## GMP synthase (glutamine-hydrolyzing) (I79_004230), Cricetulus griseus [G3H229]

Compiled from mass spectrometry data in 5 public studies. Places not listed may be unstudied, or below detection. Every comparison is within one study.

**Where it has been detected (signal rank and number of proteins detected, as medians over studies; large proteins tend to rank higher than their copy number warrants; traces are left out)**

* CHO-K1 cells  no. 470 of 4400 (3 studies, 120 to 540)
* CHO-K1GS cells  no. 740 of 4700 (1 study)
* V79 cells  no. 710 of 2200 (1 study)

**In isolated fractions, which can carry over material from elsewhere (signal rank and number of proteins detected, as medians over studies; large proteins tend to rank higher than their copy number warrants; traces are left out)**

* CHO cells, subcellular fractions pooled  no. 620 of 4600 (1 study)